## fdnG – Formate dehydrogenase-O, major subunit, Pseudomonas aeruginosa

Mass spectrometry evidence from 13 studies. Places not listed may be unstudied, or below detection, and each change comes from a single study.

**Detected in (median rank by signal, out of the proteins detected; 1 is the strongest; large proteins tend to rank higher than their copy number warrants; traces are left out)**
• pellicle biofilm [no. 130 of 1800 (1 study)]
• cultured cells (Pseudomonas aeruginosa with Pseudomonas phage WCHPA-P1) [no. 480 of 3400 (1 study)]
• cultured cells [no. 710 of 3000 (11 studies, middle half 440 to 1400)]
• cultured cells (Pseudomonas aeruginosa with Pseudomonas phage phiKZ) [no. 1100 of 3000 (2 studies, 790 to 1400)]
• intracellular in epithelial cells (Pseudomonas aeruginosa with Homo sapiens) [no. 1800 of 4200 (1 study)]

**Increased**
• carbenicillin (4 h) vs untreated 4 h control, in Pseudomonas aeruginosa clinical isolate LESB58 grown in cation-adjusted Mueller-Hinton broth: 1.9× (n=4)

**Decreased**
• nutrient-replete growth vs 48 h nitrogen starvation, in Pseudomonas aeruginosa UCBPP-PA14 cells in MOPS minimal medium: 5.3× (n=4)